Homo sapiens VWA1 – von Willebrand factor A domain-containing protein 1

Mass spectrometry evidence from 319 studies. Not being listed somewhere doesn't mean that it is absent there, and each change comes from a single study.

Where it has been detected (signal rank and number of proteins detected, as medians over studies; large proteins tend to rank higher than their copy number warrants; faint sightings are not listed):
vestibular schwannoma — #42 of 530 (1 study)
seminal plasma — #62 of 460 (2 studies, 32 to 91)
semen — #100 of 1300 (2 studies, 37 to 170)
prostate — #160 of 2500 (5 studies, 120 to 2400)
peripheral nerve — #100 of 450 (1 study)
lymph node — #250 of 2000 (1 study)
paraganglioma — #370 of 3500 (1 study)
trigeminal ganglion — #310 of 2300 (1 study)
outer annulus fibrosus — #250 of 1500 (1 study)
midbrain organoids — #580 of 6300 (1 study)
sural nerve — #240 of 920 (1 study)
glomeruli — #340 of 1600 (3 studies, 150 to 770)
thyroid gland — #540 of 4000 (3 studies, 440 to 660)
inner limiting membrane — #220 of 670 (1 study)
coronary artery — #270 of 880 (1 study)
intracranial artery — #190 of 420 (1 study)
umbilical artery — #210 of 500 (1 study)
NP/inner annulus fibrosus — #310 of 990 (1 study)
breast — #610 of 3900 (4 studies, 450 to 2300)
pancreatic neuroendocrine neoplasm — #860 of 7000 (1 study)
epiretinal membrane — #350 of 1200 (1 study)
inner annulus fibrosus — #330 of 970 (1 study)
glomerulus — #470 of 1800 (5 studies, 310 to 670)
thoracic aorta — #930 of 6800 (1 study)
lung fibroblasts on scaffold — #220 of 390 (1 study)
lens capsule — #300 of 680 (2 studies, 270 to 330)
dermis — #490 of 1800 (2 studies, 350 to 620)
nucleus pulposus — #340 of 830 (1 study)
urinary bladder — #670 of 3100 (2 studies, 370 to 970)
metastatic pancreatic ductal adenocarcinoma tumor — #1000 of 7000 (1 study)
pancreatic islets — #1100 of 6900 (1 study)
thyroid — #580 of 1900 (2 studies, 370 to 780)
kidney tubulointerstitium — #1100 of 6800 (1 study)
femoral artery — #840 of 3600 (1 study)
melanoma tumor — #740 of 2700 (1 study)
kidney — #860 of 3200 (7 studies, 410 to 1400)
uterosacral ligament — #470 of 870 (1 study)
glioblastoma — #1000 of 4100 (2 studies, 910 to 1200)
craniopharyngioma — #990 of 3600 (1 study)
gastric tumor stroma — #670 of 1500 (1 study)
nasal mucosa — #1100 of 4000 (1 study)
medulloblastoma — #1600 of 7700 (2 studies, 1500 to 1700)
pancreatic tumor — #1300 of 5100 (4 studies, 830 to 1400)
colon — #1100 of 3600 (6 studies, 510 to 2500)
heart — #1200 of 4300 (2 studies, 910 to 1500)
urine — #890 of 2200 (5 studies, 520 to 1300)
appendix — #850 of 2000 (1 study)
medulloblastoma tumor — #1800 of 8300 (1 study)
astrocytes — #1400 of 5600 (1 study)
lung — #1500 of 5800 (5 studies, 600 to 2000)
iris — #1000 of 2800 (1 study)
astrocytes (Homo sapiens with Human immunodeficiency virus 1 with Severe acute respiratory syndrome coronavirus 2) — #1500 of 5600 (1 study)
subcutaneous adipose tissue — #1300 of 3900 (3 studies, 810 to 1500)
sperm — #1300 of 4000 (5 studies, 600 to 2200)
synovial membrane — #1700 of 7000 (1 study)
cerebrospinal fluid — #700 of 1200 (3 studies, 540 to 1000)
seminal vesicle — #880 of 1800 (1 study)
colorectal tumor — #1400 of 4700 (4 studies, 840 to 4000)
ovarian carcinoma — #1400 of 4400 (1 study)
astrocytes (Homo sapiens with Severe acute respiratory syndrome coronavirus 2) — #1600 of 5600 (1 study)
adrenal medulla — #1000 of 2400 (1 study)
tear fluid — #1000 of 2400 (5 studies, 410 to 1900)
olfactory mucosa — #1200 of 3300 (1 study)
colon mucosa — #1200 of 3300 (3 studies, 690 to 2100)
high-grade glioma — #1500 of 4600 (1 study)
right atrial appendage — #1400 of 3900 (1 study)
interventricular septum — #1700 of 5400 (1 study)
placental villi — #1300 of 3200 (1 study)
intestine — #1200 of 2600 (1 study)
bile duct — #1600 of 4600 (1 study)
colon submucosa/wall — #1300 of 3000 (1 study)
exocrine pancreas parenchyma — #1900 of 5900 (1 study)
exocrine pancreas — #2000 of 6700 (1 study)
skin — #1700 of 4700 (5 studies, 920 to 2800)
myocardium — #2000 of 6000 (1 study)
breast tumor — #1600 of 3700 (6 studies, 1000 to 2600)
kidney tubules — #1800 of 5000 (1 study)
carotid artery — #1200 of 2200 (1 study)
alveolar type 2 epithelial cells — #1300 of 2600 (1 study)
skeletal muscle fibers — #1300 of 2300 (2 studies, 1200 to 1400)
visceral adipose tissue — #1300 of 2400 (2 studies, 1100 to 1500)
amniotic fluid — #1200 of 1800 (1 study)
left ventricle — #2000 of 5000 (5 studies, 1500 to 3300)
glioblastoma tumor — #1600 of 3100 (1 study)
ovarian tumor — #2500 of 7300 (3 studies, 2300 to 4100)
choroid plexus organoids — #2300 of 6300 (1 study)
placental villi (Homo sapiens with Zika virus) — #1700 of 3200 (1 study)
adrenal gland — #2500 of 6900 (2 studies, 2400 to 2600)
decidua — #1300 of 1900 (1 study)
liver metastasis — #2500 of 7000 (1 study)
heart left ventricle — #2500 of 6800 (2 studies, 1800 to 3300)
hippocampus — #2000 of 4200 (1 study)
esophagus — #2400 of 5800 (3 studies, 2200 to 4000)
jejunal mucosa — #2500 of 6400 (1 study)
meninges — #1700 of 3100 (1 study)
left atrial appendage — #1500 of 2200 (1 study)
head and neck squamous cell carcinoma tumor — #3000 of 9200 (1 study)
aortic valve — #2000 of 3800 (1 study)
rectal cancer — #2000 of 4000 (1 study)
fibroblastic foci — #1700 of 2700 (1 study)
pancreatic stroma — #2300 of 5300 (1 study)
tonsil — #2300 of 5000 (1 study)
brain — #2400 of 5700 (2 studies, 2200 to 2600)
Merkel cell carcinoma xenograft tumor (Homo sapiens with Mus musculus) — #3400 of 11000 (1 study)
lung tumor — #2500 of 5700 (4 studies, 1400 to 3200)
occipital artery — #2100 of 4200 (1 study)
kidney cortex — #2200 of 4600 (2 studies, 2000 to 2500)
tumor — #2600 of 6200 (1 study)
retina — #2200 of 4100 (2 studies, 1100 to 3200)
left ventricle myocardium — #1800 of 2800 (1 study)
motor cortex — #1900 of 3000 (1 study)
skeletal muscle — #2100 of 3700 (4 studies, 1700 to 2700)
sonicate fluid — #1900 of 2700 (1 study)
enteroids — #2900 of 6300 (1 study)
white matter — #3000 of 6900 (1 study)
melanoma — #2800 of 6100 (2 studies, 2600 to 3000)
kidney organoids — #2100 of 3400 (1 study)
lentoid bodies — #3400 of 8700 (1 study)
pancreas — #2500 of 4500 (5 studies, 1600 to 3800)
jejunal enteroids — #3100 of 6700 (1 study)
temporal artery — #2400 of 4200 (1 study)
pancreatic cancer cell lines — #2200 of 3500 (1 study)
NCI-H1568 cells — #3200 of 7200 (1 study)
proximal tubular epithelial cells — #3100 of 6400 (1 study)
iPSC-derived astrocytes — #3300 of 6800 (2 studies, 1800 to 4800)
liver — #2800 of 4700 (8 studies, middle half 2400 to 3000)
cerebral organoids — #3500 of 7500 (3 studies, 1900 to 4300)
colorectal adenoma — #2900 of 5200 (2 studies, 2900 to 3000)
PANC-1 cells — #3500 of 7200 (4 studies, 3000 to 4600)
carotid atherosclerotic plaque — #2900 of 4400 (1 study)
soleus muscle — #3000 of 4700 (2 studies, 2200 to 3800)
iPSC-derived cardioids — #3000 of 4600 (1 study)
stem cell-derived islets — #3100 of 4700 (1 study)
trophoblast stem cells — #3300 of 5200 (2 studies, 2600 to 3900)
right atrium — #3300 of 5200 (2 studies)
SCaBER cells — #3400 of 5400 (1 study)
patient-derived tumoroids — #3800 of 6600 (1 study)
blood outgrowth endothelial cells — #4200 of 8300 (1 study)
BT-20 cells — #4300 of 8100 (1 study)
embryonic stem cells — #4600 of 9000 (1 study)
HMC3 cells — #4400 of 8100 (2 studies, 4000 to 4700)
left atrium — #3600 of 5300 (1 study)
prefrontal cortex — #4700 of 8500 (1 study)
intestinal organoid monolayers (Homo sapiens with microbial community) — #4100 of 6300 (1 study)
pleura — #3800 of 5500 (1 study)
blastocyst — #3900 of 5800 (1 study)
articular chondrocytes — #4400 of 7200 (1 study)
induced pluripotent stem cells — #4500 of 7200 (3 studies, 3300 to 4800)
KYSE-270 cells — #4900 of 8300 (1 study)
iPSC-derived cardiomyocytes — #5100 of 8800 (2 studies, 3200 to 7000)
colon organoids — #4700 of 7500 (1 study)
OECM-1 cells — #4500 of 6700 (1 study)
endothelial colony forming cells — #5200 of 8300 (1 study)
TIG-3 cells — #4700 of 6700 (1 study)
foreskin fibroblasts — #5400 of 9000 (1 study)
HepG2 cells — #5100 of 7700 (6 studies, 2900 to 5400)
VCaP cells — #4900 of 7100 (1 study)
1321N1 cells — #6100 of 11000 (1 study)
mammary xenograft tumor (Homo sapiens with Mus musculus) — #5300 of 8300 (1 study)
liver endothelial cells — #5400 of 8400 (1 study)
embryoid bodies — #5900 of 9500 (1 study)
MDA-MB-231 cells — #6200 of 9400 (1 study)
Huh7 cells — #7000 of 11000 (1 study)
MDA-MB-468 cells — #7400 of 11000 (1 study)

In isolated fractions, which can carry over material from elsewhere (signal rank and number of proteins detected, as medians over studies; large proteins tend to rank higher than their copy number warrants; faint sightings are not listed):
PANC-1 cells, extracellular vesicles — #31 of 2500 (1 study)
cerebral cortex, microvessels — #85 of 6100 (1 study)
keratinocytes, culture medium — #68 of 1200 (1 study)
T-47D cells, extracellular vesicles — #63 of 690 (1 study)
PANC-1 cells, culture medium — #110 of 1600 (3 studies, 82 to 620)
brain, extracellular matrix — #110 of 1200 (1 study)
glomerulus, extracellular matrix-enriched fraction — #130 of 1100 (1 study)
lung, extracellular matrix — #78 of 320 (1 study)
SK-OV-3 cells, extracellular vesicles — #150 of 1200 (1 study)
lung, insoluble fraction — #180 of 1400 (1 study)
seminal plasma, extracellular vesicles — #160 of 720 (1 study)
RL95-2 cells, extracellular vesicles — #240 of 1400 (1 study)
AGS cells, extracellular vesicles — #240 of 1400 (1 study)
MDA-MB-231 cells, extracellular vesicles — #290 of 2000 (2 studies, 200 to 380)
HBEC34-KT cells, culture medium — #510 of 5000 (1 study)
AGS cells, extracellular vesicles (Homo sapiens with Helicobacter pylori) — #310 of 1600 (1 study)
JEG-3 cells, extracellular vesicles (Homo sapiens with Zika virus) — #320 of 1600 (1 study)
kidney tubulointerstitium, extracellular matrix-enriched fraction — #320 of 1500 (1 study)
A431 cells, culture medium — #280 of 1100 (1 study)
JEG-3 cells, extracellular vesicles — #360 of 1600 (1 study)
placenta, extracellular matrix — #310 of 1100 (1 study)
HT-29 cells, culture medium — #460 of 2200 (1 study)
BxPC-3 cells, culture medium — #570 of 2600 (1 study)
pancreatic cancer cell lines, culture medium — #490 of 1800 (1 study)
SW480 cells, culture medium — #910 of 5100 (1 study)
HT-29 cells, extracellular vesicles — #640 of 2300 (1 study)
LS1034 cells, culture medium — #1000 of 5700 (1 study)
LAPC-4 cells, extracellular vesicles — #1100 of 5600 (1 study)
HEK293T cells, extracellular vesicles — #930 of 4200 (1 study)
iPSC-derived cardiac fibroblast matrix, decellularized extracellular matrix — #1100 of 5700 (1 study)
colorectal cancer cell lines, culture medium — #1100 of 4100 (1 study)

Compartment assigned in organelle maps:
nucleus (UniProt gives secreted and extracellular space) — NCI-H1568 cells, NCI-H1975 cells, NCI-H727 cells

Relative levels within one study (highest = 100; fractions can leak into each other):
prostate cancer cell lines 100, liver cancer cell lines 94, esophagus cancer cell lines 86, endometrium cancer cell lines 86, down to pleura cancer cell lines 23
HCC1954 cells 100, HCC70 cells 74, HCC1569 cells 73, HCC1187 cells 66, down to BT-549 cells 32
MDA-MB-157 cells 100, T47D cells 99, HCC38 cells 79, HCC1143 cells 70, down to SUM149PT cells 43
HCC2157 cells 100, SUM185PE cells 50, HCC1937 cells 47, MDA-MB-453 cells 46, down to BT-549 cells 34
white adipose tissue 100
PANC-1 cells 100, HPAC cells 4
NCI-H1437 cells culture medium 100, NCI-H1975 cells culture medium 85, NCI-H23 cells culture medium 15
gastric tumor stroma 100, gastric tumor tissue immune cells 39

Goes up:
human Calu-3 lung adenocarcinoma cells; ancestral SARS-CoV-2 (7 days) vs UV-inactivated ancestral virus: 1.4-fold (n=3)
human Calu-3 lung adenocarcinoma cells; ancestral SARS-CoV-2 (7 days) vs not infected: 1.4-fold (n=3)
human Calu-3 lung adenocarcinoma cells; alpha variant SARS-CoV-2 (7 days) vs not infected: 1.6-fold (n=3)
human pluripotent stem cell-derived cardiac organoids; directed maturation protocol vs serum-free protocol: 1.7-fold (n=4)
colorectal carcinoma tissue vs colorectal adenoma tissue; colorectal cancer vs adenoma: 1.6-fold (n=30)
conditioned medium of patient-derived human glioblastoma cell lines MGG4, MGG6 and MGG8; differentiated glioma cells vs glioma stem-like cells: 12-fold (n=3)
human Huh7 cells; 10 µM DUBTAC A1 (48 h) vs DMSO: 3-fold (n=3)
proliferative early-passage human IMR90 lung fibroblasts; DMAG-17 (3 days) vs untreated: 1.7-fold (n=3)
H9 human embryonic stem cells differentiating into induced neurons by NGN2 induction; day 10 vs day 0 of neuronal differentiation: 1.4-fold (n=2)
human induced pluripotent stem cells differentiated into keratinocytes in culture; day 17 of differentiation vs day 0: 4.4-fold (n=5)
human Ff-I01 iPSCs differentiated into hepatocyte-like cells in 2D culture; day 4 of differentiation vs day 0 iPSCs: 2.4-fold (n=2)
human Ff-I01 iPSCs differentiated into hepatocyte-like cells in 2D culture; day 7 of differentiation vs day 0 iPSCs: 1.6-fold (n=3)
human Ff-I01 iPSCs differentiated into hepatocyte-like cells in 2D culture; day 9 of differentiation vs day 0 iPSCs: 2.3-fold (n=3)
human Ff-I01 iPSCs differentiated into hepatocyte-like cells in 2D culture; day 11 of differentiation vs day 0 iPSCs: 3.3-fold (n=3); this study has 3 more such comparisons
liver tissue from patients with hepatocellular carcinoma; hepatocellular carcinoma tumor vs adjacent non-tumor tissue: 5.5-fold (n=124)
formalin-fixed paraffin-embedded liver tissue from patients with hepatocellular carcinoma; lymphocyte-rich hepatocellular carcinoma vs adjacent normal tissue: 3.5-fold (n=13)
immune cell-depleted cell pellets (tumor, hepatocyte and stromal cells) from liver tissue of patients with hepatocellular carcinoma; hepatocellular carcinoma tumor vs adjacent non-tumorous liver: 4.4-fold (n=29)
WHO grade I meningioma tumour tissue from patients; formalin-fixed paraffin-embedded vs fresh frozen preservation: 1.6-fold (n=8)
pancreatic cells differentiated in vitro from human embryonic stem cell line HUES8; day 59 duct-like organoids vs day 13 pancreatic progenitors: 1.4-fold (n=3)
human ReNcell neural stem cells differentiated into neurons; day 3 vs day 0 of neuronal induction, 3D culture: 1.5-fold (n=2)
human ReNcell neural stem cells differentiated into neurons; day 8 vs day 0 of neuronal induction, 3D culture: 1.8-fold (n=2)
human ReNcell neural stem cells differentiated into neurons; day 18 vs day 0 of neuronal induction, 3D culture: 1.8-fold (n=2)
full-thickness skin biopsies from leg wounds of healthy older adults; 2 days after wounding vs 1 day after wounding: 2.3-fold (n=14)
full-thickness skin biopsies from leg wounds of healthy older adults; 7 days after wounding vs 1 day after wounding: 1.9-fold (n=14)
formalin-fixed paraffin-embedded soft tissue sarcoma tumours from patients; leiomyosarcoma vs undifferentiated pleomorphic sarcoma: 2.3-fold (n=10)
formalin-fixed paraffin-embedded testis biopsies from men with azoospermia; hypospermatogenesis vs obstructive azoospermia with normal spermatogenesis: 9.9-fold (n=9)

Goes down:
concentrated conditioned medium of human bone marrow-derived multipotent stromal cells cultured in serum-free medium; CHIR99021 vs untreated: 1.8-fold (n=4)
concentrated conditioned medium of human bone marrow-derived multipotent stromal cells cultured in serum-free medium; CHIR99021 plus IFN-gamma vs untreated: 2.6-fold (n=4)
surgically resected breast tissue from patients with triple-negative breast cancer; triple-negative breast tumor vs matched adjacent non-tumor tissue: 2-fold (n=9)
human Calu-3 cells; SARS-CoV-2 infection (24 h) vs mock: 2.2-fold (n=3)
brain microvessels isolated from post-mortem human cortex; development group (neonates and infants) vs children and adults: 1.6-fold (n=10)
cerebrospinal fluid from human patients; subarachnoid hemorrhage vs control: 1.8-fold (n=4)
10-week cortical organoids differentiated from human induced pluripotent stem cells vs human induced pluripotent stem cells (UCLiOO017-A-1 line); cortical organoids (IDMA medium) vs undifferentiated iPSCs: quantified only in iPSC (n=3)
adipocytes differentiated in culture from stromal vascular fraction cells of human subcutaneous adipose tissue; rosiglitazone vs solvent control: 2.7-fold (n=7)
embryoid bodies differentiated from human hi12 iPSCs vs human hi12 induced pluripotent stem cells; embryoid bodies vs iPSCs: 2.1-fold (n=3)
microdissected parenchymal regions of pancreas from pancreatic ductal adenocarcinoma patients; neoplastic parenchyma vs histologically healthy acinar parenchyma: 5.1-fold (n=9)
human HCT-116 colon cancer cells; CB039 (24 h) vs DMSO: 1.9-fold (n=4)
human HepG2 hepatoma cells; diclofenac plus interleukin-6 vs interleukin-6 alone: 3.1-fold (n=3)
human HepG2 hepatoma cells; diclofenac vs DMSO vehicle: 2.4-fold (n=3)
human HMC3 microglial cells; narciclasine (24 h) vs DMSO: 2.8-fold (n=3)
proliferative early-passage human IMR90 lung fibroblasts; serum starvation (0.01% FBS, 1 day) vs complete medium: 4.1-fold (n=3)
H9 human embryonic stem cells differentiating into induced neurons by NGN2 induction; day 1 vs day 0 of neuronal differentiation: 1.9-fold (n=2)
H9 human embryonic stem cells differentiating into induced neurons by NGN2 induction; day 2 vs day 0 of neuronal differentiation: 2.2-fold (n=2)
human iPSC-derived cells carrying doxycycline-inducible NGN2, cultured feeder-free; day 14 of neuronal induction vs undifferentiated iPSCs: 2-fold (n=3)
laser-microdissected inner epidermis (excluding stratum corneum) of human skin biopsies; lesional vs non-lesional skin of psoriasis patients: 1.9-fold (n=8)
human induced pluripotent stem cells differentiated into keratinocytes in culture; passage 0 vs day 17 of differentiation: 1.7-fold (n=5)
human KOLF2.1J iPSCs differentiated into neurons in culture; day 3 of neuronal differentiation vs undifferentiated iPSCs: 3.7-fold (n=5)
human KOLF2.1J iPSCs differentiated into neurons in culture; day 7 of neuronal differentiation vs undifferentiated iPSCs: 7.1-fold (n=5)
human KOLF2.1J iPSCs differentiated into neurons in culture; day 10 of neuronal differentiation vs undifferentiated iPSCs: 12-fold (n=5)
human KOLF2.1J iPSCs differentiated into neurons in culture; day 21 of neuronal differentiation vs undifferentiated iPSCs: quantified only in day 0 (n=5)
human KOLF2.1J iPSCs differentiated into neurons in culture; day 28 of neuronal differentiation vs undifferentiated iPSCs: quantified only in day 0 (n=5)
human LNCaP cells; compound T (48 h) vs DMSO: 3.7-fold (n=3)
human NCI-H1944 lung adenocarcinoma cells; IFN-γ (24 h) vs no IFN-γ, both with negative control siRNA: 2.7-fold (n=3)
human NCI-H1944 lung adenocarcinoma cells; IFN-γ (48 h) vs no IFN-γ, both with negative control siRNA: 3.6-fold (n=3)
human NCI-H1944 lung adenocarcinoma cells; IFN-γ (24 h) vs no IFN-γ, both with PTP4A1 siRNA: 2.6-fold (n=3)
human NCI-H1944 lung adenocarcinoma cells; IFN-γ (48 h) vs no IFN-γ, both with PTP4A1 siRNA: 1.9-fold (n=3)
in vitro differentiated human SGBS adipocytes; rosiglitazone vs DMSO (8 days): 2.7-fold (n=3)
in vitro differentiated human SGBS adipocytes; 10 µM TBBPA vs DMSO (8 days): 3.5-fold (n=4)
in vitro differentiated human SGBS adipocytes; 10 µM TBBPS vs DMSO (8 days): 2.6-fold (n=4)
in vitro differentiated human SGBS adipocytes; 10 µM TCBPS vs DMSO (8 days): 2.2-fold (n=4)
tissue-engineered human veins; reconditioning with whole blood vs decellularized: 1.8-fold (n=15)
human VL-17A cells (HepG2 derivative overexpressing alcohol dehydrogenase and CYP2E1); 100 mM ethanol for 48 h vs untreated: 2.4-fold (n=5)

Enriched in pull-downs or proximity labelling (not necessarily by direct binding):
StcE E447D mucin pull-downs from human Capan-2 pancreatic cancer cell lysate vs human Capan-2 pancreatic cancer cell lysate; StcE E447D pull-down vs unenriched lysate: 3700-fold (n=3)
human cerebrospinal fluid peptides in the flow-through of mixed-mode anion exchange glycopeptide enrichment; nanoparticle set A enrichment vs no nanoparticles: 7.4-fold (n=2)
human cerebrospinal fluid peptides in the flow-through of mixed-mode anion exchange glycopeptide enrichment; nanoparticle set B enrichment vs no nanoparticles: 8.3-fold (n=2)
StcE E447D mucin pull-downs from human OVCAR-3 ovarian cancer cell lysate vs human OVCAR-3 ovarian cancer cell lysate; StcE E447D pull-down vs unenriched lysate: 480-fold (n=3)

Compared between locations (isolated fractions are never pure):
Homo sapiens culture medium; CAF secretome vs colorectal cancer cell secretome: 1.7-fold lower (n=9)
Homo sapiens cardiac progenitor cells extracellular vesicles; P1 subpopulation vs unfractionated bulk sEVs: 7.6-fold lower (n=4)
Homo sapiens cardiac progenitor cells extracellular vesicles; P2 subpopulation vs unfractionated bulk sEVs: 3.5-fold higher (n=4)
small extracellular vesicles from human cardiac progenitor cell cultures, SEC-separated; P1 vs P2 subpopulation: 27-fold lower (n=4)
cortical brain tissue of healthy adult humans; isolated cerebral vessels vs bulk cortical tissue: 5.9-fold higher (n=4)
Homo sapiens cerebrospinal fluid; extracellular vesicles vs input CSF: 2.1-fold higher (n=2, technical repeats)
Homo sapiens; foreskin fibroblasts vs H9 embryonic stem cells: 1.4-fold lower (n=3)
Homo sapiens; foreskin fibroblasts vs HS980 embryonic stem cells: 1.4-fold lower (n=3)
Homo sapiens; islets vs exocrine tissue, non-pregnant: 2.2-fold higher (n=6)
Homo sapiens; visceral vs subcutaneous adipose tissue: 2-fold lower (n=32)
Homo sapiens; whole adipose tissue vs stromal vascular fraction: quantified only in Adipose tissue (n=7)